## GNB4 (G protein subunit beta 4), Gallus gallus [E1BW98]

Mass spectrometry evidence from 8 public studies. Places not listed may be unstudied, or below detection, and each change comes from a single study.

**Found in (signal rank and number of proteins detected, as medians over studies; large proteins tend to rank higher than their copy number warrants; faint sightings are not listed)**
  brain  #130 of 6300 (1 study)
  chondrogenic micromass culture  #380 of 5900 (1 study)
  blood plasma  #450 of 660 (1 study)
  midbrain  #1800 of 5800 (1 study)
  bursa of Fabricius (Gallus gallus with Reticuloendotheliosis virus)  #1900 of 5600 (1 study)
  DT40 cells  #1600 of 4100 (1 study)
  liver  #2100 of 5300 (1 study)

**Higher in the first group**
  day 15 vs day 1 of chondrogenic culture — chondrogenic micromass cultures from chicken embryonic limb bud chondroprogenitor cells — 2.1x (n=3)
  day 6 vs day 1 of chondrogenic culture — chondrogenic micromass cultures from chicken embryonic limb bud chondroprogenitor cells — 2.3x (n=3)

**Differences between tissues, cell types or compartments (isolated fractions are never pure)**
  migrasomes (collagen) vs cell body — Gallus gallus embryo cells — 3.2x higher (n=3)
  migrasomes (trypsin) vs cell body — Gallus gallus embryo cells — 2.8x higher (n=2)